## Polar anionic metabolites in particulate matter from bottom sea-ice cores, western Antarctic Peninsula

Bottom 5-cm sections of sea-ice cores collected near Palmer Station in November 2018 were melted in the dark at 4 °C into filtered seawater, which avoids osmotic shock, and the particles were collected on 0.2 µm filters. A targeted panel of polar metabolites was measured by HILIC LC-MS in negative ion mode, covering sugar phosphates, nucleotides, organic acids and sulfonates. The ice-algal community at the ice bottom is typically rich in diatoms and dinoflagellates.

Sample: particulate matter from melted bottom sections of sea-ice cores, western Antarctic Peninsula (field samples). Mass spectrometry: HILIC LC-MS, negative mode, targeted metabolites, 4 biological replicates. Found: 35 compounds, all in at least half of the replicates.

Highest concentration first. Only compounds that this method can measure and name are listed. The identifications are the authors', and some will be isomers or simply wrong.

- 2,3-Dihydroxypropane-1-sulfonate
- Isethionic acid
- AMP
- Taurine
- GMP
- Pyroglutamic acid
- Uridine
- Citric acid
- Threonic acid
- Fructose 6-phosphate
- Glycerol 3-phosphate
- Glucose 6-phosphate
- Cysteic acid
- Inosine
- Glucose 1-phosphate
- UDP-glucosamine
- Gluconic acid
- 2-Oxoglutaric acid
- UDP-glucose
- Ribose 5-phosphate
- Phosphoglyceric acid
- Dihydroxyacetone phosphate
- ADP
- Cysteinesulfinic acid
- FAD
- Phosphoenolpyruvic acid
- N-Acetylglutamic acid
- Aconitic acid
- Ethyl dihydroxybenzoate
- N-Acetyltaurine
- Orotic acid
- cAMP
- cGMP
- Resorcylic acid
- Propionylglycine

The sulfonates 2,3-dihydroxypropane-1-sulfonate (DHPS) and isethionic acid lead the list, with taurine also prominent. DHPS and isethionate are made by diatoms and other phytoplankton and are consumed by marine bacteria, so they link algal production to bacterial sulfur and carbon cycling. Because the ice was melted into seawater, the results describe the diluted melt rather than the brine or ice itself.